== NARS1, Asparaginyl-tRNA synthetase 1 in Oryctolagus cuniculus ==

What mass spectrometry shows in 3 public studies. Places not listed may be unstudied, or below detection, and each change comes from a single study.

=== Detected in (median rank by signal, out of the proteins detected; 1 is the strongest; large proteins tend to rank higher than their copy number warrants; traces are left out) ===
* heart left ventricle	no. 1000 of 4300 (1 study)
* liver (Oryctolagus cuniculus with Rabbit haemorrhagic disease virus)	no. 710 of 1200 (1 study)
* liver	no. 760 of 1100 (1 study)

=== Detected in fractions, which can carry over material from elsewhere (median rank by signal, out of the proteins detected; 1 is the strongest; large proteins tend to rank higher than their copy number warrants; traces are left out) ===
* brain, extracellular vesicles	no. 400 of 1600 (1 study)